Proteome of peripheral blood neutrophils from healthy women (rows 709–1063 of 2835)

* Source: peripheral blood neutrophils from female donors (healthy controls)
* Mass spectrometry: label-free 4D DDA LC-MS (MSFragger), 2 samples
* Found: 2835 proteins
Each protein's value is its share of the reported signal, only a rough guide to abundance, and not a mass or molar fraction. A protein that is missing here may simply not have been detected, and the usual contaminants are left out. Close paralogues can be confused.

| Rank | Gene name | Protein id | Amount (%) | Found in |
| --- | --- | --- | --- | --- |
| 709 | UBR4 | Q5T4S7 | 0.016 | 2/2 |
| 710 | CLTB | A0A024R7S3 | 0.016 | 2/2 |
| 711 | MAGT1 | Q9H0U3 | 0.016 | 2/2 |
| 712 | STRN3 | Q13033 | 0.016 | 1/2 |
| 713 | EIF4A1 | P60842 | 0.016 | 2/2 |
| 714 | PSMC1 | P62191 | 0.016 | 2/2 |
| 715 | SRSF7 | Q16629 | 0.016 | 2/2 |
| 716 | RBBP4 | Q09028 | 0.016 | 2/2 |
| 717 | MAGOHB | Q96A72 | 0.015 | 2/2 |
| 718 | RPL10A | P62906 | 0.015 | 2/2 |
| 719 | RPL6 | Q02878 | 0.015 | 2/2 |
| 720 | TMED9 | Q9BVK6 | 0.015 | 2/2 |
| 721 | CYCS | P99999 | 0.015 | 2/2 |
| 722 | UQCR10 | Q9UDW1 | 0.015 | 2/2 |
| 723 | ERH | P84090 | 0.015 | 2/2 |
| 724 | RPL18 | Q07020 | 0.015 | 2/2 |
| 725 | FKBP1A | P62942 | 0.015 | 2/2 |
| 726 | ETFB | P38117 | 0.015 | 2/2 |
| 727 | PSMC5 | P62195 | 0.015 | 2/2 |
| 728 | EIF5A | P63241 | 0.015 | 2/2 |
| 729 | NAGK | Q9UJ70 | 0.015 | 2/2 |
| 730 | CYRIB | Q9NUQ9 | 0.015 | 2/2 |
| 731 | TLR2 | O60603 | 0.015 | 2/2 |
| 732 | DEF6 | Q9H4E7 | 0.015 | 2/2 |
| 733 | NDUFA4 | O00483 | 0.015 | 2/2 |
| 734 | PFDN6 | O15212 | 0.015 | 2/2 |
| 735 | APEX1 | P27695 | 0.015 | 2/2 |
| 736 | TMX4 | Q9H1E5 | 0.015 | 2/2 |
| 737 | PSMD7 | P51665 | 0.015 | 2/2 |
| 738 | TMEM205 | Q6UW68 | 0.015 | 2/2 |
| 739 | DKFZp686K18196 | Q6N092 | 0.015 | 2/2 |
| 740 | PDCD6IP | Q8WUM4 | 0.015 | 2/2 |
| 741 | RSU1 | Q15404 | 0.015 | 2/2 |
| 742 | KPNB1 | Q14974 | 0.015 | 2/2 |
| 743 | REEP5 | Q00765 | 0.015 | 2/2 |
| 744 | HADH | E9PF18 | 0.015 | 2/2 |
| 745 | FAM62A | A0A024RB16 | 0.015 | 2/2 |
| 746 | STK4 | Q13043 | 0.015 | 2/2 |
| 747 | MTHFD1 | P11586 | 0.015 | 2/2 |
| 748 | PLCG2 | P16885 | 0.015 | 2/2 |
| 749 | RPS25 | P62851 | 0.015 | 2/2 |
| 750 | KEL | P23276 | 0.015 | 2/2 |
| 751 | PPP6R3 | Q5H9R7 | 0.015 | 2/2 |
| 752 | MDH1 | P40925 | 0.015 | 2/2 |
| 753 | ABHD12 | Q8N2K0 | 0.015 | 2/2 |
| 754 | AK3 | Q9UIJ7 | 0.015 | 2/2 |
| 755 | STAG2 | Q8N3U4 | 0.015 | 2/2 |
| 756 | PHKA2 | P46019 | 0.015 | 2/2 |
| 757 | EPHX1 | P07099 | 0.015 | 2/2 |
| 758 | USP5 | P45974 | 0.015 | 2/2 |
| 759 | MYO18A | Q92614 | 0.015 | 2/2 |
| 760 | TAPBP | O15533 | 0.015 | 2/2 |
| 761 | NAGA | P17050 | 0.015 | 2/2 |
| 762 | RAB32 | Q13637 | 0.015 | 2/2 |
| 763 | ILF2 | Q12905 | 0.015 | 2/2 |
| 764 | SRP9 | P49458 | 0.015 | 2/2 |
| 765 | GLUD1 | P00367 | 0.015 | 2/2 |
| 766 | ITGAL | P20701 | 0.015 | 2/2 |
| 767 | LRRK2 | Q5S007 | 0.015 | 2/2 |
| 768 | SLC25A11 | Q02978 | 0.015 | 2/2 |
| 769 | RAB11FIP1 | Q6WKZ4 | 0.015 | 2/2 |
| 770 | PSMD12 | O00232 | 0.015 | 2/2 |
| 771 | ANKRD44 | Q8N8A2 | 0.014 | 2/2 |
| 772 | CDK3 | Q00526 | 0.014 | 2/2 |
| 773 | ERLIN2 | O94905 | 0.014 | 2/2 |
| 774 | TMED7 | Q9Y3B3 | 0.014 | 2/2 |
| 775 | ATP6V1E1 | P36543 | 0.014 | 2/2 |
| 776 | PRPS1 | P60891 | 0.014 | 2/2 |
| 777 | PPA2 | Q9H2U2 | 0.014 | 2/2 |
| 778 | NUCB1 | Q02818 | 0.014 | 2/2 |
| 779 | RPL23A | P62750 | 0.014 | 2/2 |
| 780 | ACAA2 | P42765 | 0.014 | 2/2 |
| 781 | SFXN1 | Q9H9B4 | 0.014 | 2/2 |
| 782 | B4E0N9 | B4E0N9 | 0.014 | 2/2 |
| 783 | FH | P07954 | 0.014 | 2/2 |
| 784 | E5RI56 | E5RI56 | 0.014 | 2/2 |
| 785 | HNRNPA1 | P09651 | 0.014 | 2/2 |
| 786 | GATD3B | A0A0B4J2D5 | 0.014 | 2/2 |
| 787 | GALNS | P34059 | 0.014 | 2/2 |
| 788 | H6PD | O95479 | 0.014 | 2/2 |
| 789 | PPP1R12A | O14974 | 0.014 | 2/2 |
| 790 | RBM8A | Q9Y5S9 | 0.014 | 2/2 |
| 791 | FUBP1 | Q96AE4 | 0.014 | 2/2 |
| 792 | B4DP94 | B4DP94 | 0.014 | 2/2 |
| 793 | RASAL3 | Q86YV0 | 0.014 | 2/2 |
| 794 | VPS26A | O75436 | 0.014 | 2/2 |
| 795 | ECH1 | Q13011 | 0.014 | 2/2 |
| 796 | FPR2 | P25090 | 0.014 | 2/2 |
| 797 | MARCKS | P29966 | 0.014 | 2/2 |
| 798 | PSMC6 | P62333 | 0.014 | 2/2 |
| 799 | PCBP2 | Q15366 | 0.014 | 2/2 |
| 800 | KHSRP | Q92945 | 0.014 | 2/2 |
| 801 | SELENBP1 | Q13228 | 0.014 | 2/2 |
| 802 | SNRPGP15 | A8MWD9 | 0.014 | 2/2 |
| 803 | HBA2 | Q96T46 | 0.014 | 2/2 |
| 804 | TBK1 | Q9UHD2 | 0.014 | 2/2 |
| 805 | ARHGAP4 | P98171 | 0.014 | 2/2 |
| 806 | SMCHD1 | A6NHR9 | 0.014 | 2/2 |
| 807 | PCMT1 | P22061 | 0.014 | 2/2 |
| 808 | BANF1 | O75531 | 0.014 | 2/2 |
| 809 | PARK7 | Q99497 | 0.014 | 2/2 |
| 810 | GPX1 | P07203 | 0.014 | 2/2 |
| 811 | PTK2B | Q14289 | 0.014 | 2/2 |
| 812 | SH3BGRL | O75368 | 0.014 | 2/2 |
| 813 | MYO5A | Q9Y4I1 | 0.013 | 2/2 |
| 814 | D7RF68 | D7RF68 | 0.013 | 2/2 |
| 815 | UBA1 | P22314 | 0.013 | 2/2 |
| 816 | PRKAR1A | P10644 | 0.013 | 2/2 |
| 817 | AP2M1 | Q96CW1 | 0.013 | 2/2 |
| 818 | EEF1B2 | P24534 | 0.013 | 2/2 |
| 819 | PSTPIP1 | O43586 | 0.013 | 2/2 |
| 820 | NUDT21 | O43809 | 0.013 | 2/2 |
| 821 | C1QBP | Q07021 | 0.013 | 2/2 |
| 822 | NMI | Q13287 | 0.013 | 2/2 |
| 823 | MPP1 | Q00013 | 0.013 | 2/2 |
| 824 | SULT1A1 | P50225 | 0.013 | 2/2 |
| 825 | PABPC1 | P11940 | 0.013 | 2/2 |
| 826 | GDI1 | P31150 | 0.013 | 2/2 |
| 827 | ALPL | P05186 | 0.013 | 2/2 |
| 828 | CNPY3 | Q9BT09 | 0.013 | 2/2 |
| 829 | SUMO2 | P61956 | 0.013 | 2/2 |
| 830 | TOR1A | O14656 | 0.013 | 2/2 |
| 831 | GOLGA7 | Q7Z5G4 | 0.013 | 2/2 |
| 832 | VTN | P04004 | 0.013 | 2/2 |
| 833 | ECI1 | P42126 | 0.013 | 2/2 |
| 834 | DNAJC13 | O75165 | 0.013 | 2/2 |
| 835 | SCCPDH | Q8NBX0 | 0.013 | 2/2 |
| 836 | ACLY | P53396 | 0.013 | 2/2 |
| 837 | PAM16 | A0A0A6YYL4 | 0.013 | 2/2 |
| 838 | RPL11 | P62913 | 0.013 | 2/2 |
| 839 | PPP6R1 | Q9UPN7 | 0.013 | 2/2 |
| 840 | CRLF3 | Q8IUI8 | 0.013 | 2/2 |
| 841 | GP1BB | P13224 | 0.013 | 2/2 |
| 842 | AP2A1 | O95782 | 0.013 | 2/2 |
| 843 | PIP4P2 | Q8N4L2 | 0.013 | 2/2 |
| 844 | hCG_2002594 | A1QAS9 | 0.013 | 2/2 |
| 845 | RAB33B | Q9H082 | 0.013 | 2/2 |
| 846 | TXNDC5 | Q8NBS9 | 0.013 | 2/2 |
| 847 | PRPF8 | Q6P2Q9 | 0.013 | 2/2 |
| 848 | PSMC4 | P43686 | 0.013 | 2/2 |
| 849 | STAT3 | P40763 | 0.013 | 2/2 |
| 850 | NUCB2 | P80303 | 0.013 | 2/2 |
| 851 | MBOAT7 | Q96N66 | 0.013 | 2/2 |
| 852 | B4DGX3 | B4DGX3 | 0.013 | 2/2 |
| 853 | PPP3CA | A0A0S2Z4B5 | 0.013 | 2/2 |
| 854 | NACA | E9PAV3 | 0.013 | 2/2 |
| 855 | NUP85 | Q9BW27 | 0.012 | 2/2 |
| 856 | IQGAP2 | Q13576 | 0.012 | 2/2 |
| 857 | ATP6V1C1 | P21283 | 0.012 | 2/2 |
| 858 | KCTD12 | Q96CX2 | 0.012 | 2/2 |
| 859 | RACK1 | D6RF23 | 0.012 | 2/2 |
| 860 | RPL27A | P46776 | 0.012 | 2/2 |
| 861 | RPL15 | P61313 | 0.012 | 2/2 |
| 862 | RAB24 | Q969Q5 | 0.012 | 2/2 |
| 863 | TUBAL3 | A6NHL2 | 0.012 | 2/2 |
| 864 | RTCB | Q9Y3I0 | 0.012 | 2/2 |
| 865 | PTMA | P06454 | 0.012 | 2/2 |
| 866 | LST1 | O00453 | 0.012 | 2/2 |
| 867 | NPTN | Q9Y639 | 0.012 | 2/2 |
| 868 | IFI35 | P80217 | 0.012 | 2/2 |
| 869 | YWHAQ | P27348 | 0.012 | 2/2 |
| 870 | EFHD2 | Q96C19 | 0.012 | 2/2 |
| 871 | BRI3BP | Q8WY22 | 0.012 | 2/2 |
| 872 | COX6B1 | P14854 | 0.012 | 2/2 |
| 873 | C3 | P01024 | 0.012 | 2/2 |
| 874 | RANGAP1 | P46060 | 0.012 | 2/2 |
| 875 | SDHA | P31040 | 0.012 | 2/2 |
| 876 | RPS8 | P62241 | 0.012 | 2/2 |
| 877 | PPP2R1A | P30153 | 0.012 | 2/2 |
| 878 | LASP1 | Q14847 | 0.012 | 2/2 |
| 879 | SNRPE | P62304 | 0.012 | 2/2 |
| 880 | CXCR1 | P25024 | 0.012 | 2/2 |
| 881 | HMGB1 | P09429 | 0.012 | 2/2 |
| 882 | NT5C2 | P49902 | 0.012 | 2/2 |
| 883 | VASP | P50552 | 0.012 | 2/2 |
| 884 | MAP4K4 | O95819 | 0.012 | 2/2 |
| 885 | RNF213 | A0A0A0MTC1 | 0.012 | 2/2 |
| 886 | HDAC1 | Q13547 | 0.012 | 2/2 |
| 887 | IGF2R | P11717 | 0.012 | 2/2 |
| 888 | HPRT1 | P00492 | 0.012 | 2/2 |
| 889 | A8K750 | A8K750 | 0.012 | 2/2 |
| 890 | RPL7A | P62424 | 0.012 | 2/2 |
| 891 | CD200R1 | Q8TD46 | 0.012 | 2/2 |
| 892 | SNX2 | O60749 | 0.012 | 2/2 |
| 893 | RNH1 | P13489 | 0.012 | 2/2 |
| 894 | DECR1 | Q16698 | 0.012 | 2/2 |
| 895 | ARG1 | P05089 | 0.012 | 2/2 |
| 896 | ATP11B | Q9Y2G3 | 0.012 | 2/2 |
| 897 | NCF4 | Q15080 | 0.012 | 2/2 |
| 898 | LAMTOR3 | Q9UHA4 | 0.012 | 2/2 |
| 899 | IST1 | P53990 | 0.012 | 2/2 |
| 900 | SIGLEC9 | Q9Y336 | 0.012 | 2/2 |
| 901 | NIBAN1 | Q9BZQ8 | 0.012 | 2/2 |
| 902 | HNRNPL | P14866 | 0.012 | 2/2 |
| 903 | TIMP2 | P16035 | 0.012 | 2/2 |
| 904 | AP1M1 | Q9BXS5 | 0.012 | 2/2 |
| 905 | SSR1 | P43307 | 0.012 | 2/2 |
| 906 | MESD | Q14696 | 0.012 | 2/2 |
| 907 | CAVIN2 | O95810 | 0.012 | 2/2 |
| 908 | UBA6 | A0AVT1 | 0.011 | 2/2 |
| 909 | OSCAR | Q8IYS5 | 0.011 | 2/2 |
| 910 | COMT | P21964 | 0.011 | 2/2 |
| 911 | OXSR1 | O95747 | 0.011 | 2/2 |
| 912 | AGA | P20933 | 0.011 | 2/2 |
| 913 | SSB | P05455 | 0.011 | 2/2 |
| 914 | YARS1 | P54577 | 0.011 | 2/2 |
| 915 | EEF1D | P29692 | 0.011 | 2/2 |
| 916 | STT3A | P46977 | 0.011 | 2/2 |
| 917 | SLCO4C1 | Q6ZQN7 | 0.011 | 2/2 |
| 918 | TAOK3 | Q9H2K8 | 0.011 | 2/2 |
| 919 | DNAJB11 | Q9UBS4 | 0.011 | 2/2 |
| 920 | UQCRC1 | P31930 | 0.011 | 2/2 |
| 921 | TSN | Q15631 | 0.011 | 2/2 |
| 922 | SNRPD2 | P62316 | 0.011 | 2/2 |
| 923 | PCYOX1 | Q9UHG3 | 0.011 | 2/2 |
| 924 | ERAP1 | A0A0A7E7X3 | 0.011 | 2/2 |
| 925 | RPS15A | P62244 | 0.011 | 2/2 |
| 926 | SPNS1 | Q9H2V7 | 0.011 | 2/2 |
| 927 | B4DSA8 | B4DSA8 | 0.011 | 2/2 |
| 928 | INPP5D | Q92835 | 0.011 | 2/2 |
| 929 | GM2A | P17900 | 0.011 | 2/2 |
| 930 | SIRPB1 | O00241 | 0.011 | 2/2 |
| 931 | CPT1A | P50416 | 0.011 | 2/2 |
| 932 | C16orf54 | Q6UWD8 | 0.011 | 2/2 |
| 933 | SF3B1 | O75533 | 0.011 | 2/2 |
| 934 | SYTL1 | Q8IYJ3 | 0.011 | 2/2 |
| 935 | AP2S1 | P53680 | 0.011 | 2/2 |
| 936 | TECR | Q9NZ01 | 0.011 | 2/2 |
| 937 | AIFM1 | O95831 | 0.011 | 2/2 |
| 938 | PDIA5 | Q14554 | 0.011 | 2/2 |
| 939 | RPL4 | P36578 | 0.011 | 2/2 |
| 940 | TOLLIP | Q9H0E2 | 0.011 | 2/2 |
| 941 | AP1B1 | Q10567 | 0.011 | 2/2 |
| 942 | DNAJA2 | O60884 | 0.011 | 2/2 |
| 943 | NAP1L4 | Q99733 | 0.011 | 2/2 |
| 944 | UQCRB | E5RHG9 | 0.011 | 2/2 |
| 945 | TNFAIP8 | O95379 | 0.011 | 2/2 |
| 946 | DAD1 | P61803 | 0.011 | 2/2 |
| 947 | HNRNPR | O43390 | 0.011 | 2/2 |
| 948 | PRSS57 | Q6UWY2 | 0.011 | 2/2 |
| 949 | MTCH2 | Q9Y6C9 | 0.011 | 2/2 |
| 950 | H1-2 | P16403 | 0.011 | 2/2 |
| 951 | ARHGEF2 | A0A5F9ZI21 | 0.011 | 2/2 |
| 952 | DDI2 | Q5TDH0 | 0.011 | 2/2 |
| 953 | AGPS | O00116 | 0.011 | 2/2 |
| 954 | CAPZA2 | P47755 | 0.011 | 2/2 |
| 955 | HPCAL1 | P37235 | 0.011 | 2/2 |
| 956 | STIM1 | Q13586 | 0.011 | 2/2 |
| 957 | SUCLG1 | P53597 | 0.011 | 2/2 |
| 958 | FFAR2 | O15552 | 0.011 | 2/2 |
| 959 | PSTPIP2 | Q9H939 | 0.011 | 2/2 |
| 960 | DCTN4 | Q9UJW0 | 0.011 | 2/2 |
| 961 | DNAJA1 | P31689 | 0.011 | 2/2 |
| 962 | I1SRC5 | I1SRC5 | 0.011 | 2/2 |
| 963 | MICAL1 | Q8TDZ2 | 0.011 | 2/2 |
| 964 | ILF3 | Q12906 | 0.011 | 2/2 |
| 965 | CLU | P10909 | 0.011 | 2/2 |
| 966 | UBLCP1 | Q8WVY7 | 0.011 | 2/2 |
| 967 | TOP2B | Q02880 | 0.011 | 2/2 |
| 968 | GNB4 | Q9HAV0 | 0.011 | 2/2 |
| 969 | TMED5 | Q9Y3A6 | 0.011 | 2/2 |
| 970 | SSR4 | P51571 | 0.011 | 2/2 |
| 971 | FGFR2-AHCYL1 | V5YQL4 | 0.01 | 2/2 |
| 972 | HNRNPUL1 | Q9BUJ2 | 0.01 | 2/2 |
| 973 | CSTB | P04080 | 0.01 | 2/2 |
| 974 | OSTF1 | Q92882 | 0.01 | 2/2 |
| 975 | ADSS2 | P30520 | 0.01 | 2/2 |
| 976 | ALDH16A1 | Q8IZ83 | 0.01 | 2/2 |
| 977 | KIF5B | P33176 | 0.01 | 2/2 |
| 978 | SRP14 | P37108 | 0.01 | 2/2 |
| 979 | RPS27 | P42677 | 0.01 | 2/2 |
| 980 | PPP2CA | P67775 | 0.01 | 2/2 |
| 981 | U2AF2 | P26368 | 0.01 | 2/2 |
| 982 | ATP2B4 | P23634 | 0.01 | 2/2 |
| 983 | PARVG | Q9HBI0 | 0.01 | 2/2 |
| 984 | DCTN2 | Q13561 | 0.01 | 2/2 |
| 985 | EFTUD2 | Q15029 | 0.01 | 2/2 |
| 986 | MLEC | Q14165 | 0.01 | 2/2 |
| 987 | RPL8 | P62917 | 0.01 | 2/2 |
| 988 | SIPA1 | Q96FS4 | 0.01 | 2/2 |
| 989 | RASGRP4 | Q8TDF6 | 0.01 | 2/2 |
| 990 | TAP1 | A0A0S2Z5A6 | 0.01 | 2/2 |
| 991 | WDR5 | P61964 | 0.01 | 2/2 |
| 992 | TXNRD1 | A0A024RBK9 | 0.01 | 2/2 |
| 993 | HNRNPH3 | P31942 | 0.01 | 2/2 |
| 994 | DCTN1 | Q14203 | 0.01 | 2/2 |
| 995 | UBE2N | P61088 | 0.01 | 2/2 |
| 996 | ATP2A2 | P16615 | 0.01 | 2/2 |
| 997 | PRKACA | P17612 | 0.01 | 2/2 |
| 998 | GRB2 | P62993 | 0.01 | 2/2 |
| 999 | CD36 | P16671 | 0.01 | 2/2 |
| 1000 | WDR44 | Q5JSH3 | 0.01 | 2/2 |
| 1001 | PDHB | P11177 | 0.01 | 2/2 |
| 1002 | MGST2 | Q99735 | 0.01 | 2/2 |
| 1003 | ELOC | Q15369 | 0.01 | 2/2 |
| 1004 | KRT18 | P05783 | 0.01 | 2/2 |
| 1005 | RALA | P11233 | 0.01 | 2/2 |
| 1006 | HNRNPF | P52597 | 0.01 | 2/2 |
| 1007 | RAB43 | Q86YS6 | 0.01 | 2/2 |
| 1008 | ANO10 | Q9NW15 | 0.01 | 2/2 |
| 1009 | ENDOD1 | O94919 | 0.01 | 2/2 |
| 1010 | TMEM63A | O94886 | 0.01 | 2/2 |
| 1011 | NCL | P19338 | 0.01 | 2/2 |
| 1012 | ATP1B3 | P54709 | 0.01 | 2/2 |
| 1013 | COPS2 | P61201 | 0.01 | 2/2 |
| 1014 | RPSA2 | A0A8I5KQE6 | 0.0099 | 2/2 |
| 1015 | TPD52L2 | O43399 | 0.0099 | 2/2 |
| 1016 | ACAT1 | P24752 | 0.0099 | 2/2 |
| 1017 | LGALS3BP | Q08380 | 0.0099 | 2/2 |
| 1018 | ACOX1 | Q15067 | 0.0099 | 2/2 |
| 1019 | EMB | Q6PCB8 | 0.0099 | 2/2 |
| 1020 | AK1 | P00568 | 0.0099 | 2/2 |
| 1021 | FES | P07332 | 0.0098 | 2/2 |
| 1022 | TOP1 | P11387 | 0.0098 | 2/2 |
| 1023 | CRACR2A | Q9BSW2 | 0.0098 | 2/2 |
| 1024 | RPS2 | P15880 | 0.0098 | 2/2 |
| 1025 | EIF2S3 | P41091 | 0.0098 | 2/2 |
| 1026 | PHKB | Q93100 | 0.0098 | 2/2 |
| 1027 | MGLL | A0A0C4DFN3 | 0.0098 | 2/2 |
| 1028 | DYNC1I2 | Q13409 | 0.0097 | 2/2 |
| 1029 | PDK3 | Q15120 | 0.0097 | 2/2 |
| 1030 | OTULINL | Q9NUU6 | 0.0097 | 2/2 |
| 1031 | COPG1 | Q9Y678 | 0.0097 | 2/2 |
| 1032 | ARCN1 | P48444 | 0.0097 | 2/2 |
| 1033 | GNB3 | F5H100 | 0.0097 | 2/2 |
| 1034 | TST | Q16762 | 0.0096 | 2/2 |
| 1035 | GMIP | Q9P107 | 0.0096 | 2/2 |
| 1036 | ARHGAP25 | P42331 | 0.0096 | 2/2 |
| 1037 | EIF2S1 | P05198 | 0.0096 | 2/2 |
| 1038 | ASAP1 | Q9ULH1 | 0.0096 | 2/2 |
| 1039 | ENTPD1 | P49961 | 0.0096 | 2/2 |
| 1040 | CNP | P09543 | 0.0096 | 2/2 |
| 1041 | ITGB1 | P05556 | 0.0096 | 2/2 |
| 1042 | UBE2L3 | P68036 | 0.0096 | 2/2 |
| 1043 | SELP | P16109 | 0.0096 | 2/2 |
| 1044 | EIF2S2 | P20042 | 0.0095 | 2/2 |
| 1045 | SRPRA | P08240 | 0.0095 | 2/2 |
| 1046 | F5 | P12259 | 0.0095 | 2/2 |
| 1047 | B4E3H3 | B4E3H3 | 0.0095 | 2/2 |
| 1048 | VAMP3 | Q15836 | 0.0095 | 2/2 |
| 1049 | ARSB | P15848 | 0.0095 | 2/2 |
| 1050 | MX2 | P20592 | 0.0095 | 2/2 |
| 1051 | CAMK2G | Q13555 | 0.0095 | 2/2 |
| 1052 | ATG7 | O95352 | 0.0095 | 2/2 |
| 1053 | PPP6C | O00743 | 0.0095 | 2/2 |
| 1054 | CSNK2A1 | P68400 | 0.0095 | 2/2 |
| 1055 | RPL13 | P26373 | 0.0094 | 2/2 |
| 1056 | PLBD2 | Q8NHP8 | 0.0094 | 2/2 |
| 1057 | STX3 | Q13277 | 0.0094 | 2/2 |
| 1058 | TMT1A | Q9H8H3 | 0.0094 | 2/2 |
| 1059 | TMED4 | Q7Z7H5 | 0.0094 | 2/2 |
| 1060 | GAPVD1 | Q14C86 | 0.0094 | 2/2 |
| 1061 | IL16 | Q14005 | 0.0094 | 2/2 |
| 1062 | GP9 | P14770 | 0.0094 | 2/2 |
| 1063 | STMN1 | P16949 | 0.0094 | 2/2 |